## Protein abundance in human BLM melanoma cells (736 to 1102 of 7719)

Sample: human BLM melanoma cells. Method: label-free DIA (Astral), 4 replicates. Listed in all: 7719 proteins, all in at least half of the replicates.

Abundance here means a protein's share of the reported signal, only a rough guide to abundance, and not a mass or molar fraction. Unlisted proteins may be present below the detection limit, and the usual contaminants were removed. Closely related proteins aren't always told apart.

ATP2A2 (Sarcoplasmic/endoplasmic reticulum calcium ATPase 2) [P16615]: 0.025%; DLAT (Dihydrolipoyllysine-residue acetyltransferase component of pyruvate dehydrogenase complex, mitochondrial) [P10515]: 0.025%; RPF2 (Ribosome production factor 2 homolog) [Q9H7B2]: 0.025%; PAFAH1B3 (Platelet-activating factor acetylhydrolase IB subunit alpha1) [Q15102]: 0.025%; SWAP70 (Switch-associated protein 70) [Q9UH65]: 0.025%; UBE2V2 (Ubiquitin-conjugating enzyme E2 variant 2) [Q15819]: 0.025%; WWC3 (Protein WWC3) [Q9ULE0]: 0.025%; RBM39 (RNA-binding protein 39) [Q14498]: 0.025%; UBE2L3/UBE2L5 (Ubiquitin-conjugating enzyme E2 L3) [P68036]: 0.025%; PMVK (Phosphomevalonate kinase) [Q15126]: 0.024%; TSPO (Translocator protein) [P30536]: 0.024%; GLOD4 (Glyoxalase domain-containing protein 4) [Q9HC38]: 0.024%; SRPRB (Signal recognition particle receptor subunit beta) [Q9Y5M8]: 0.024%; NOP16 (Nucleolar protein 16) [Q9Y3C1]: 0.024%; EFHD2 (EF-hand domain-containing protein D2) [Q96C19]: 0.024%; SMC2 (Structural maintenance of chromosomes protein 2) [O95347]: 0.024%; S100A16 (Protein S100-A16) [Q96FQ6]: 0.024%; CARS1 (Cysteine--tRNA ligase, cytoplasmic) [P49589]: 0.024%; CAPZA2 (F-actin-capping protein subunit alpha-2) [P47755]: 0.024%.
SLC25A24 (Mitochondrial adenyl nucleotide antiporter SLC25A24) [Q6NUK1]: 0.024%; VDAC3 (Non-selective voltage-gated ion channel VDAC3) [Q9Y277]: 0.024%; H1-10 (Histone H1.10) [Q92522]: 0.024%; DPYSL2 (Dihydropyrimidinase-related protein 2) [Q16555]: 0.024%; BUB3 (Mitotic checkpoint protein BUB3) [O43684]: 0.024%; MCM2 (DNA replication licensing factor MCM2) [P49736]: 0.024%; AK2 (Adenylate kinase 2, mitochondrial) [P54819]: 0.024%; MATR3 (Matrin-3) [P43243]: 0.024%; PCMT1 (Protein-L-isoaspartate(D-aspartate) O-methyltransferase) [P22061]: 0.024%; GRSF1 (G-rich sequence factor 1) [Q12849]: 0.024%; MCM7 (DNA replication licensing factor MCM7) [P33993]: 0.024%; PDAP1 (28 kDa heat- and acid-stable phosphoprotein) [Q13442]: 0.024%; NANS (N-acetylneuraminate-9-phosphate synthase) [Q9NR45]: 0.024%; SARNP (SAP domain-containing ribonucleoprotein) [P82979]: 0.024%; SDHA (Succinate dehydrogenase [ubiquinone] flavoprotein subunit, mitochondrial) [P31040]: 0.024%; MRTO4 (mRNA turnover protein 4 homolog) [Q9UKD2]: 0.024%; CHMP5 (Charged multivesicular body protein 5) [Q9NZZ3]: 0.024%; RPA2 (Replication protein A 32 kDa subunit) [P15927]: 0.024%; SNRPB/SNRPN (Small nuclear ribonucleoprotein-associated proteins B and B') [P14678]: 0.024%.
LTA4H (Leukotriene A-4 hydrolase) [P09960]: 0.024%; VAMP3/VAMP2 (Vesicle-associated membrane protein 3) [Q15836]: 0.024%; ST13P5/ST13 (Putative protein FAM10A5) [Q8NFI4]: 0.023%; CSNK2B (Casein kinase II subunit beta) [P67870]: 0.023%; GSS (Glutathione synthetase) [P48637]: 0.023%; RANBP6 (Ran-binding protein 6) [O60518]: 0.023%; MCM6 (DNA replication licensing factor MCM6) [Q14566]: 0.023%; TARDBP (TAR DNA-binding protein 43) [Q13148]: 0.023%; SRSF10 (Serine/arginine-rich splicing factor 10) [O75494]: 0.023%; NUP93 (Nuclear pore complex protein Nup93) [Q8N1F7]: 0.023%; ATP5PO (ATP synthase peripheral stalk subunit OSCP, mitochondrial) [P48047]: 0.023%; PABPC4 (Polyadenylate-binding protein 4) [Q13310]: 0.023%; RDX (Radixin) [P35241]: 0.023%; MCM5 (DNA replication licensing factor MCM5) [P33992]: 0.023%; DNAJC11 (DnaJ homolog subfamily C member 11) [Q9NVH1]: 0.023%; YBX3 (Y-box-binding protein 3) [P16989]: 0.023%; RBM4B/RBM4 (RNA-binding protein 4B) [Q9BQ04]: 0.023%; CAND1 (Cullin-associated NEDD8-dissociated protein 1) [Q86VP6]: 0.023%; NAPA (Alpha-soluble NSF attachment protein) [P54920]: 0.023%.
PGAM5 (Serine/threonine-protein phosphatase PGAM5, mitochondrial) [Q96HS1]: 0.023%; SPARC (SPARC) [P09486]: 0.023%; CORO1B (Coronin-1B) [Q9BR76]: 0.023%; HEBP1 (Heme-binding protein 1) [Q9NRV9]: 0.023%; FTL (Ferritin light chain) [P02792]: 0.023%; CSDE1 (Cold shock domain-containing protein E1) [O75534]: 0.023%; MAP2K1 (Dual specificity mitogen-activated protein kinase kinase 1) [Q02750]: 0.023%; PLCG1 (1-phosphatidylinositol 4,5-bisphosphate phosphodiesterase gamma-1) [P19174]: 0.023%; FXR1 (RNA-binding protein FXR1) [P51114]: 0.023%; UBL5 (Ubiquitin-like protein 5) [Q9BZL1]: 0.023%; SMARCC1 (SWI/SNF complex subunit SMARCC1) [Q92922]: 0.022%; PDIA4 (Protein disulfide-isomerase A4) [P13667]: 0.022%; TPR (Nucleoprotein TPR) [P12270]: 0.022%; AHCYL1/AHCYL2 (S-adenosylhomocysteine hydrolase-like protein 1) [O43865]: 0.022%; NIP7 (60S ribosome subunit biogenesis protein NIP7 homolog) [Q9Y221]: 0.022%; SNX12 (Sorting nexin-12) [Q9UMY4]: 0.022%; CHMP4B (Charged multivesicular body protein 4b) [Q9H444]: 0.022%; MYO1B (Unconventional myosin-Ib) [O43795]: 0.022%; MON2 (Protein MON2 homolog) [Q7Z3U7]: 0.022%.
TFAM (Transcription factor A, mitochondrial) [Q00059]: 0.022%; EIF3M (Eukaryotic translation initiation factor 3 subunit M) [Q7L2H7]: 0.022%; QARS1 (Glutamine--tRNA ligase) [P47897]: 0.022%; SRSF9 (Serine/arginine-rich splicing factor 9) [Q13242]: 0.022%; AP1B1/AP2B1 (AP-1 complex subunit beta-1) [Q10567]: 0.022%; ACAT2 (Acetyl-CoA acetyltransferase, cytosolic) [Q9BWD1]: 0.022%; SNRNP40 (U5 small nuclear ribonucleoprotein 40 kDa protein) [Q96DI7]: 0.022%; BOP1 (Ribosome biogenesis protein BOP1) [Q14137]: 0.022%; GMFB (Glia maturation factor beta) [P60983]: 0.022%; PHF5A (PHD finger-like domain-containing protein 5A) [Q7RTV0]: 0.022%; RNPS1 (RNA-binding protein with serine-rich domain 1) [Q15287]: 0.022%; PFN2 (Profilin-2) [P35080]: 0.022%; RAB13 (Ras-related protein Rab-13) [P51153]: 0.022%; RTCB (RNA-splicing ligase RtcB homolog) [Q9Y3I0]: 0.022%; SF3A3 (Splicing factor 3A subunit 3) [Q12874]: 0.022%; NUTF2 (Nuclear transport factor 2) [P61970]: 0.022%; SCRN1 (Secernin-1) [Q12765]: 0.022%; GCN1 (Stalled ribosome sensor GCN1) [Q92616]: 0.022%; CAPN2 (Calpain-2 catalytic subunit) [P17655]: 0.022%.
SRRM2 (Serine/arginine repetitive matrix protein 2) [Q9UQ35]: 0.022%; PDLIM1 (PDZ and LIM domain protein 1) [O00151]: 0.022%; SLC16A1 (Monocarboxylate transporter 1) [P53985]: 0.021%; HSPBP1 (Hsp70-binding protein 1) [Q9NZL4]: 0.021%; CLUH (Clustered mitochondria protein homolog) [O75153]: 0.021%; GYG1 (Glycogenin-1) [P46976]: 0.021%; SRSF2 (Serine/arginine-rich splicing factor 2) [Q01130]: 0.021%; FAM98B (Protein FAM98B) [Q52LJ0]: 0.021%; CPNE3 (Copine-3) [O75131]: 0.021%; FSCN1 (Fascin) [Q16658]: 0.021%; TPPP (Tubulin polymerization-promoting protein) [O94811]: 0.021%; TXLNA (Alpha-taxilin) [P40222]: 0.021%; BAG2 (BAG family molecular chaperone regulator 2) [O95816]: 0.021%; DYNC1LI1 (Cytoplasmic dynein 1 light intermediate chain 1) [Q9Y6G9]: 0.021%; AIMP2 (Aminoacyl tRNA synthase complex-interacting multifunctional protein 2) [Q13155]: 0.021%; PFAS (Phosphoribosylformylglycinamidine synthase) [O15067]: 0.021%; OTUB1 (Ubiquitin thioesterase OTUB1) [Q96FW1]: 0.021%; SDHB (Succinate dehydrogenase [ubiquinone] iron-sulfur subunit, mitochondrial) [P21912]: 0.021%; PEPD (Xaa-Pro dipeptidase) [P12955]: 0.021%.
SAAL1 (Protein SAAL1) [Q96ER3]: 0.021%; VTA1 (Vacuolar protein sorting-associated protein VTA1 homolog) [Q9NP79]: 0.021%; EBP (3-beta-hydroxysteroid-Delta(8),Delta(7)-isomerase) [Q15125]: 0.021%; CELF1 (CUGBP Elav-like family member 1) [Q92879]: 0.021%; CTSB (Cathepsin B) [P07858]: 0.021%; PBK (Lymphokine-activated killer T-cell-originated protein kinase) [Q96KB5]: 0.021%; ERO1A (ERO1-like protein alpha) [Q96HE7]: 0.021%; GABARAPL2 (Gamma-aminobutyric acid receptor-associated protein-like 2) [P60520]: 0.021%; SEPTIN11 (Septin-11) [Q9NVA2]: 0.021%; HACD2 (Very-long-chain (3R)-3-hydroxyacyl-CoA dehydratase 2) [Q6Y1H2]: 0.021%; GNB1 (Guanine nucleotide-binding protein G(I)/G(S)/G(T) subunit beta-1) [P62873]: 0.021%; ELOB (Elongin-B) [Q15370]: 0.021%; MYOF (Myoferlin) [Q9NZM1]: 0.021%; PSMD4 (26S proteasome non-ATPase regulatory subunit 4) [P55036]: 0.021%; SEC63 (Translocation protein SEC63 homolog) [Q9UGP8]: 0.021%; HNRNPUL2 (Heterogeneous nuclear ribonucleoprotein U-like protein 2) [Q1KMD3]: 0.021%; TXNL1 (Thioredoxin-like protein 1) [O43396]: 0.021%; ARPC3 (Actin-related protein 2/3 complex subunit 3) [O15145]: 0.021%; RBM3 (RNA-binding protein 3) [P98179]: 0.021%.
ATP5MF (ATP synthase F(0) complex subunit f, mitochondrial) [P56134]: 0.021%; GNAI3 (Guanine nucleotide-binding protein G(i) subunit alpha-3) [P08754]: 0.021%; PPME1 (Protein phosphatase methylesterase 1) [Q9Y570]: 0.021%; ERH (Enhancer of rudimentary homolog) [P84090]: 0.02%; EIF2A (Eukaryotic translation initiation factor 2A) [Q9BY44]: 0.02%; RRP12 (RRP12-like protein) [Q5JTH9]: 0.02%; KPNA3 (Importin subunit alpha-4) [O00505]: 0.02%; UQCRB (Cytochrome b-c1 complex subunit 7) [P14927]: 0.02%; DKC1 (H/ACA ribonucleoprotein complex subunit DKC1) [O60832]: 0.02%; DDX27 (Probable ATP-dependent RNA helicase DDX27) [Q96GQ7]: 0.02%; TIPRL (TIP41-like protein) [O75663]: 0.02%; MAP1LC3B2/MAP1LC3B (Microtubule-associated protein 1 light chain 3 beta 2) [A6NCE7]: 0.02%; DHCR7 (7-dehydrocholesterol reductase) [Q9UBM7]: 0.02%; SURF4 (Surfeit locus protein 4) [O15260]: 0.02%; METAP2 (Methionine aminopeptidase 2) [P50579]: 0.02%; UBR4 (E3 ubiquitin-protein ligase UBR4) [Q5T4S7]: 0.02%; ATP5F1E/ATP5F1EP2 (ATP synthase F(1) complex subunit epsilon, mitochondrial) [P56381]: 0.02%; NUMA1 (Nuclear mitotic apparatus protein 1) [Q14980]: 0.02%; DNAJC9 (DnaJ homolog subfamily C member 9) [Q8WXX5]: 0.02%.
ADSL (Adenylosuccinate lyase) [P30566]: 0.02%; CARHSP1 (Calcium-regulated heat-stable protein 1) [Q9Y2V2]: 0.02%; ATP5MG (ATP synthase F(0) complex subunit g, mitochondrial) [O75964]: 0.02%; CUL3 (Cullin-3) [Q13618]: 0.02%; PTPN1 (Tyrosine-protein phosphatase non-receptor type 1) [P18031]: 0.02%; CAB39 (Calcium-binding protein 39) [Q9Y376]: 0.02%; NCAPH (Condensin complex subunit 2) [Q15003]: 0.02%; CCDC86 (Coiled-coil domain-containing protein 86) [Q9H6F5]: 0.02%; RDH11 (Retinol dehydrogenase 11) [Q8TC12]: 0.02%; SLC16A3 (Monocarboxylate transporter 4) [O15427]: 0.02%; SEC31A (Protein transport protein Sec31A) [O94979]: 0.02%; PPP1CA (Serine/threonine-protein phosphatase PP1-alpha catalytic subunit) [P62136]: 0.02%; DHCR24 (Delta(24)-sterol reductase) [Q15392]: 0.02%; LGALS3 (Galectin-3) [P17931]: 0.02%; CLTA (Clathrin light chain A) [P09496]: 0.019%; NAMPT (Nicotinamide phosphoribosyltransferase) [P43490]: 0.019%; RRBP1 (Ribosome-binding protein 1) [Q9P2E9]: 0.019%; SNU13 (NHP2-like protein 1) [P55769]: 0.019%; MAD2L1 (Mitotic spindle assembly checkpoint protein MAD2A) [Q13257]: 0.019%.
ALDH18A1 (Delta-1-pyrroline-5-carboxylate synthase) [P54886]: 0.019%; MARS1 (Methionine--tRNA ligase, cytoplasmic) [P56192]: 0.019%; VRK1 (Serine/threonine-protein kinase VRK1) [Q99986]: 0.019%; GOT1 (Aspartate aminotransferase, cytoplasmic) [P17174]: 0.019%; PSMF1 (Proteasome inhibitor PI31 subunit) [Q92530]: 0.019%; ZNF207 (BUB3-interacting and GLEBS motif-containing protein ZNF207) [O43670]: 0.019%; SEC22B (Vesicle-trafficking protein SEC22b) [O75396]: 0.019%; SPTAN1 (Spectrin alpha chain, non-erythrocytic 1) [Q13813]: 0.019%; ASNS (Asparagine synthetase [glutamine-hydrolyzing]) [P08243]: 0.019%; RPL7L1 (Ribosomal protein uL30-like) [Q6DKI1]: 0.019%; PFN3 (Profilin-3) [P60673]: 0.019%; SUCLG1 (Succinate--CoA ligase [ADP/GDP-forming] subunit alpha, mitochondrial) [P53597]: 0.019%; SEC62 (Translocation protein SEC62) [Q99442]: 0.019%; NCAPG (Condensin complex subunit 3) [Q9BPX3]: 0.019%; SQSTM1 (Sequestosome-1) [Q13501]: 0.019%; AP1G1 (AP-1 complex subunit gamma-1) [O43747]: 0.019%; RBM25 (RNA-binding protein 25) [P49756]: 0.019%; BTF3L4 (Transcription factor BTF3 homolog 4) [Q96K17]: 0.019%; AP1M1 (AP-1 complex subunit mu-1) [Q9BXS5]: 0.019%.
PWP1 (Periodic tryptophan protein 1 homolog) [Q13610]: 0.019%; DAZAP1 (DAZ-associated protein 1) [Q96EP5]: 0.019%; ACTL6A (Actin-like protein 6A) [O96019]: 0.019%; HADH (Hydroxyacyl-coenzyme A dehydrogenase, mitochondrial) [Q16836]: 0.019%; ABCF2 (ATP-binding cassette sub-family F member 2) [Q9UG63]: 0.019%; CYB5R3 (NADH-cytochrome b5 reductase 3) [P00387]: 0.019%; ATP1A1 (Sodium/potassium-transporting ATPase subunit alpha-1) [P05023]: 0.019%; STOML2 (Stomatin-like protein 2, mitochondrial) [Q9UJZ1]: 0.018%; LARS1 (Leucine--tRNA ligase, cytoplasmic) [Q9P2J5]: 0.018%; ZMPSTE24 (CAAX prenyl protease 1 homolog) [O75844]: 0.018%; DNPH1 (5-hydroxymethyl-dUMP N-hydrolase) [O43598]: 0.018%; CCDC6 (Coiled-coil domain-containing protein 6) [Q16204]: 0.018%; SMC3 (Structural maintenance of chromosomes protein 3) [Q9UQE7]: 0.018%; COPS4 (COP9 signalosome complex subunit 4) [Q9BT78]: 0.018%; CHMP1A (Charged multivesicular body protein 1a) [Q9HD42]: 0.018%; ARPC1A (Actin-related protein 2/3 complex subunit 1A) [Q92747]: 0.018%; FAHD1 (Oxaloacetate tautomerase FAHD1, mitochondrial) [Q6P587]: 0.018%; ATP5PD (ATP synthase peripheral stalk subunit d, mitochondrial) [O75947]: 0.018%; NUDT5 (ADP-sugar pyrophosphatase) [Q9UKK9]: 0.018%.
TYMS (Thymidylate synthase) [P04818]: 0.018%; NSA2 (Ribosome biogenesis protein NSA2 homolog) [O95478]: 0.018%; MKI67 (Proliferation marker protein Ki-67) [P46013]: 0.018%; UBE2I (SUMO-conjugating enzyme UBC9) [P63279]: 0.018%; TMA7 (Translation machinery-associated protein 7) [Q9Y2S6]: 0.018%; PXN (Paxillin) [P49023]: 0.018%; DDX6 (Probable ATP-dependent RNA helicase DDX6) [P26196]: 0.018%; IGF2BP3 (Insulin-like growth factor 2 mRNA-binding protein 3) [O00425]: 0.018%; PSAP (Prosaposin) [P07602]: 0.018%; PSME2 (Proteasome activator complex subunit 2) [Q9UL46]: 0.018%; NPEPPS (Puromycin-sensitive aminopeptidase) [P55786]: 0.018%; TXNDC17 (Thioredoxin domain-containing protein 17) [Q9BRA2]: 0.018%; SLC7A1 (High affinity cationic amino acid transporter 1) [P30825]: 0.018%; ILK (Scaffold protein ILK) [Q13418]: 0.018%; CMPK1 (UMP-CMP kinase) [P30085]: 0.018%; AP2S1 (AP-2 complex subunit sigma) [P53680]: 0.018%; NAA50 (N-alpha-acetyltransferase 50) [Q9GZZ1]: 0.018%; NUP107 (Nuclear pore complex protein Nup107) [P57740]: 0.018%; ATP6V1A (V-type proton ATPase catalytic subunit A) [P38606]: 0.018%.
TCOF1 (Treacle protein) [Q13428]: 0.018%; ENOPH1 (Enolase-phosphatase E1) [Q9UHY7]: 0.018%; TTC1 (Tetratricopeptide repeat protein 1) [Q99614]: 0.018%; GNPDA1 (Glucosamine-6-phosphate deaminase 1) [P46926]: 0.018%; PEA15 (Astrocytic phosphoprotein PEA-15) [Q15121]: 0.018%; CPSF6 (Cleavage and polyadenylation specificity factor subunit 6) [Q16630]: 0.018%; AKR1A1 (Aldo-keto reductase family 1 member A1) [P14550]: 0.018%; PNP (Purine nucleoside phosphorylase) [P00491]: 0.018%; H1-0 (Histone H1.0) [P07305]: 0.018%; AP2A1 (AP-2 complex subunit alpha-1) [O95782]: 0.018%; TRIM25 (E3 ubiquitin/ISG15 ligase TRIM25) [Q14258]: 0.017%; NEMF (Ribosome quality control complex subunit NEMF) [O60524]: 0.017%; PRPF3 (U4/U6 small nuclear ribonucleoprotein Prp3) [O43395]: 0.017%; SMU1 (WD40 repeat-containing protein SMU1) [Q2TAY7]: 0.017%; RAB5C (Ras-related protein Rab-5C) [P51148]: 0.017%; WDR43 (WD repeat-containing protein 43) [Q15061]: 0.017%; SFSWAP (Splicing factor, suppressor of white-apricot homolog) [Q12872]: 0.017%; NAT10 (RNA cytidine acetyltransferase) [Q9H0A0]: 0.017%; EXOSC10 (Exosome complex component 10) [Q01780]: 0.017%.
GSTO1 (Glutathione S-transferase omega-1) [P78417]: 0.017%; KPNA4 (Importin subunit alpha-3) [O00629]: 0.017%; EIF3K (Eukaryotic translation initiation factor 3 subunit K) [Q9UBQ5]: 0.017%; RAB2A (Ras-related protein Rab-2A) [P61019]: 0.017%; CAVIN3 (Caveolae-associated protein 3) [Q969G5]: 0.017%; RAB35 (Ras-related protein Rab-35) [Q15286]: 0.017%; YTHDF2 (YTH domain-containing family protein 2) [Q9Y5A9]: 0.017%; SF3A1 (Splicing factor 3A subunit 1) [Q15459]: 0.017%; MTREX (Exosome RNA helicase MTR4) [P42285]: 0.017%; BANF1 (Barrier-to-autointegration factor) [O75531]: 0.017%; SCAMP3 (Secretory carrier-associated membrane protein 3) [O14828]: 0.017%; HEATR1 (HEAT repeat-containing protein 1) [Q9H583]: 0.017%; EHD1 (EH domain-containing protein 1) [Q9H4M9]: 0.017%; MAGT1 (Dolichyl-diphosphooligosaccharide--protein glycosyltransferase subunit MAGT1) [Q9H0U3]: 0.017%; CD63 (CD63 antigen) [P08962]: 0.017%; WASHC4 (WASH complex subunit 4) [Q2M389]: 0.017%; SPCS3 (Signal peptidase complex subunit 3) [P61009]: 0.017%; SRSF4 (Serine/arginine-rich splicing factor 4) [Q08170]: 0.017%; AIMP1 (Aminoacyl tRNA synthase complex-interacting multifunctional protein 1) [Q12904]: 0.017%.
PSMB4 (Proteasome subunit beta type-4) [P28070]: 0.017%; GFUS (GDP-L-fucose synthase) [Q13630]: 0.017%; LSM6 (U6 snRNA-associated Sm-like protein LSm6) [P62312]: 0.017%; UFM1 (Ubiquitin-fold modifier 1) [P61960]: 0.017%; BCL2L2/PABPN1 (Bcl-2-like protein 2) [Q92843]: 0.017%; PALM2AKAP2 (PALM2-AKAP2 fusion protein) [Q9Y2D5]: 0.017%; EML4 (Echinoderm microtubule-associated protein-like 4) [Q9HC35]: 0.017%; S100A11 (Protein S100-A11) [P31949]: 0.017%; SAR1B (Small COPII coat GTPase SAR1B) [Q9Y6B6]: 0.017%; KLC1 (Kinesin light chain 1) [Q07866]: 0.017%; FAM162A (Protein FAM162A) [Q96A26]: 0.017%; PSMD12 (26S proteasome non-ATPase regulatory subunit 12) [O00232]: 0.017%; RPA3 (Replication protein A 14 kDa subunit) [P35244]: 0.017%; UBA6 (Ubiquitin-like modifier-activating enzyme 6) [A0AVT1]: 0.017%; CBX5 (Chromobox protein homolog 5) [P45973]: 0.017%; CAT (Catalase) [P04040]: 0.017%; HYPK (Huntingtin-interacting protein K) [Q9NX55]: 0.016%; PDHA1 (Pyruvate dehydrogenase E1 component subunit alpha, somatic form, mitochondrial) [P08559]: 0.016%; H1-4 (Histone H1.4) [P10412]: 0.016%.
GNL3 (Guanine nucleotide-binding protein-like 3) [Q9BVP2]: 0.016%; RRAS2 (Ras-related protein R-Ras2) [P62070]: 0.016%; SORD (Sorbitol dehydrogenase) [Q00796]: 0.016%; LBR (Delta(14)-sterol reductase LBR) [Q14739]: 0.016%; NDUFA4 (Cytochrome c oxidase subunit NDUFA4) [O00483]: 0.016%; UBQLN1 (Ubiquilin-1) [Q9UMX0]: 0.016%; ECH1 (Delta(3,5)-Delta(2,4)-dienoyl-CoA isomerase, mitochondrial) [Q13011]: 0.016%; CD47 (Leukocyte surface antigen CD47) [Q08722]: 0.016%; PPP6C (Serine/threonine-protein phosphatase 6 catalytic subunit) [O00743]: 0.016%; RECQL (ATP-dependent DNA helicase Q1) [P46063]: 0.016%; POLR3A (DNA-directed RNA polymerase III subunit RPC1) [O14802]: 0.016%; SKP1 (S-phase kinase-associated protein 1) [P63208]: 0.016%; P3H1 (Prolyl 3-hydroxylase 1) [Q32P28]: 0.016%; DIAPH1 (Protein diaphanous homolog 1) [O60610]: 0.016%; PMPCB (Mitochondrial-processing peptidase subunit beta) [O75439]: 0.016%; CHD4 (Chromodomain-helicase-DNA-binding protein 4) [Q14839]: 0.016%; NOP58 (Nucleolar protein 58) [Q9Y2X3]: 0.016%; RAB3B (Ras-related protein Rab-3B) [P20337]: 0.016%; GNAI2 (Guanine nucleotide-binding protein G(i) subunit alpha-2) [P04899]: 0.016%.
BRIX1 (Ribosome biogenesis protein BRX1 homolog) [Q8TDN6]: 0.016%; MRPS28 (Small ribosomal subunit protein bS1m) [Q9Y2Q9]: 0.016%; MRPS22 (Small ribosomal subunit protein mS22) [P82650]: 0.016%; NCBP1 (Nuclear cap-binding protein subunit 1) [Q09161]: 0.016%; RAB21 (Ras-related protein Rab-21) [Q9UL25]: 0.016%; ELOVL5 (Very long chain fatty acid elongase 5) [Q9NYP7]: 0.016%, detected in 3 of 4; PRKAR2A (cAMP-dependent protein kinase type II-alpha regulatory subunit) [P13861]: 0.016%; GSN (Gelsolin) [P06396]: 0.016%; COPS3 (COP9 signalosome complex subunit 3) [Q9UNS2]: 0.016%; MVP (Major vault protein) [Q14764]: 0.016%; VPS26A (Vacuolar protein sorting-associated protein 26A) [O75436]: 0.016%; RRS1 (Ribosome biogenesis regulatory protein homolog) [Q15050]: 0.016%; NOC2L (Nucleolar complex protein 2 homolog) [Q9Y3T9]: 0.016%; EBNA1BP2 (Probable rRNA-processing protein EBP2) [Q99848]: 0.016%; DDX47 (Probable ATP-dependent RNA helicase DDX47) [Q9H0S4]: 0.016%; FAF1 (FAS-associated factor 1) [Q9UNN5]: 0.016%; ME2 (NAD-dependent malic enzyme, mitochondrial) [P23368]: 0.016%; RAB32 (Ras-related protein Rab-32) [Q13637]: 0.016%; NOP2 (28S rRNA (cytosine(4447)-C(5))-methyltransferase) [P46087]: 0.016%.
ROMO1 (Reactive oxygen species modulator 1) [P60602]: 0.016%; LAP3 (Cytosol aminopeptidase) [P28838]: 0.016%; PITPNA (Phosphatidylinositol transfer protein alpha isoform) [Q00169]: 0.016%; ACSL3 (Fatty acid CoA ligase Acsl3) [O95573]: 0.016%; UBA2 (SUMO-activating enzyme subunit 2) [Q9UBT2]: 0.016%; CHMP6 (Charged multivesicular body protein 6) [Q96FZ7]: 0.016%; TAX1BP3 (Tax1-binding protein 3) [O14907]: 0.016%; ATAD3A (ATPase family AAA domain-containing protein 3A) [Q9NVI7]: 0.016%; PDCD11 (Protein RRP5 homolog) [Q14690]: 0.015%; GDI1 (Rab GDP dissociation inhibitor alpha) [P31150]: 0.015%; HDAC2 (Histone deacetylase 2) [Q92769]: 0.015%; RAB18 (Ras-related protein Rab-18) [Q9NP72]: 0.015%; AK4 (Adenylate kinase 4, mitochondrial) [P27144]: 0.015%; NDUFA12 (NADH dehydrogenase [ubiquinone] 1 alpha subcomplex subunit 12) [Q9UI09]: 0.015%; WBP11 (WW domain-binding protein 11) [Q9Y2W2]: 0.015%; RHEB (GTP-binding protein Rheb) [Q15382]: 0.015%; AIFM2 (Ferroptosis suppressor protein 1) [Q9BRQ8]: 0.015%; TOP2A (DNA topoisomerase 2-alpha) [P11388]: 0.015%; NAA10 (N-alpha-acetyltransferase 10) [P41227]: 0.015%.
ANXA11 (Annexin A11) [P50995]: 0.015%; PNO1 (RNA-binding protein PNO1) [Q9NRX1]: 0.015%; RTRAF (RNA transcription, translation and transport factor protein) [Q9Y224]: 0.015%; ARPC5L (Actin-related protein 2/3 complex subunit 5-like protein) [Q9BPX5]: 0.015%; HK2 (Hexokinase-2) [P52789]: 0.015%; TUBB3 (Tubulin beta-3 chain) [Q13509]: 0.015%; BCLAF1 (Bcl-2-associated transcription factor 1) [Q9NYF8]: 0.015%; LETM1 (Mitochondrial proton/calcium exchanger protein) [O95202]: 0.015%; PPIL1 (Peptidyl-prolyl cis-trans isomerase-like 1) [Q9Y3C6]: 0.015%; ALDH9A1 (4-trimethylaminobutyraldehyde dehydrogenase) [P49189]: 0.015%; RAB8A (Ras-related protein Rab-8A) [P61006]: 0.015%; HSD17B4 (Peroxisomal multifunctional enzyme type 2) [P51659]: 0.015%; PDCD6 (Programmed cell death protein 6) [O75340]: 0.015%; TWF2 (Twinfilin-2) [Q6IBS0]: 0.015%; VARS1 (Valine--tRNA ligase) [P26640]: 0.015%; ASMTL (Probable bifunctional dTTP/UTP pyrophosphatase/methyltransferase protein) [O95671]: 0.015%; DDT/DDTL (D-dopachrome decarboxylase) [P30046]: 0.015%; PRPF40A (Pre-mRNA-processing factor 40 homolog A) [O75400]: 0.015%; ERP29 (Endoplasmic reticulum resident protein 29) [P30040]: 0.015%.
TRIP13 (Pachytene checkpoint protein 2 homolog) [Q15645]: 0.015%; UCHL3 (Ubiquitin carboxyl-terminal hydrolase isozyme L3) [P15374]: 0.015%; NAA15 (N-alpha-acetyltransferase 15, NatA auxiliary subunit) [Q9BXJ9]: 0.015%; LARP1 (La-related protein 1) [Q6PKG0]: 0.015%; EDC4 (Enhancer of mRNA-decapping protein 4) [Q6P2E9]: 0.015%; CMSS1 (Protein CMSS1) [Q9BQ75]: 0.015%.